Bos taurus AK1 Adenylate kinase isoenzyme 1

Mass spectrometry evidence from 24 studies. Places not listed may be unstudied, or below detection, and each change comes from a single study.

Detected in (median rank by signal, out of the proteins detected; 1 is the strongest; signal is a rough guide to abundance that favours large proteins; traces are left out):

- sperm — no. 58 of 1700 (3 studies, 55 to 76)
- longissimus thoracis muscle — no. 35 of 600 (1 study)
- skeletal muscle — no. 43 of 580 (2 studies, 40 to 46)
- long bone — no. 39 of 90 (1 study)
- vitreous humor — no. 190 of 1200 (1 study)
- submandibular gland — no. 340 of 3100 (1 study)
- cerebral cortex — no. 220 of 1200 (1 study)
- kidney — no. 560 of 5200 (1 study)
- anterior pituitary — no. 480 of 3800 (1 study)
- arcuate nucleus — no. 600 of 4300 (1 study)
- soft palate epithelial cells (Bos taurus with Foot-and-mouth disease virus) — no. 680 of 2400 (1 study)
- rumen epithelium — no. 1000 of 3000 (1 study)
- corpus luteum — no. 1100 of 1700 (1 study)
- myoblasts — no. 2300 of 4800 (1 study)
- testis — no. 2400 of 4400 (1 study)

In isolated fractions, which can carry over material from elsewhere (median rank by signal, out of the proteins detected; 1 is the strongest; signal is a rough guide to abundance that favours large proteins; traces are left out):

- seminal plasma, extracellular vesicles — no. 15 of 1800 (1 study)
- vitreous humor, extracellular vesicles — no. 67 of 970 (1 study)
- bone, hydroxylamine extract — no. 100 of 410 (1 study)
- bone, guanidine HCl extract — no. 160 of 620 (1 study)
- rod outer segments, membranes — no. 740 of 2900 (1 study)
- heart, mitochondria — no. 920 of 3500 (1 study)

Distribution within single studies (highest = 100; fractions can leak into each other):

- oviduct decellularized extracellular matrix 100, ovarian medulla decellularized extracellular matrix 59, ovarian cortex decellularized extracellular matrix 44, endometrium decellularized extracellular matrix 18

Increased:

- estrous cycle day 8-12 vs day 5-7 [corpus luteum of German Fleckvieh dairy cows]: 1.8× (n=8)
- heat inactivation after EV depletion vs no heat inactivation [small extracellular vesicles isolated by ultracentrifugation from foetal bovine serum]: 2.6× (n=3)
- conventional differentiation medium vs undifferentiated myoblasts in myoblast medium [primary bovine myoblast lines derived from skeletal muscle and expanded in culture]: 1.6× (n=2)

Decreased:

- mechanical injury vs uninjured [culture medium of knee articular cartilage explants from 1-2-week-old calves]: 1.9× (n=3)
- injury plus cytokines vs untreated [culture medium of knee articular cartilage explants from 1-2-week-old calves]: 2× (n=3)

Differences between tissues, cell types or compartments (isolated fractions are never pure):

- endometrium vs oviduct [Bos taurus decellularized extracellular matrix]: 4.5× lower (n=10)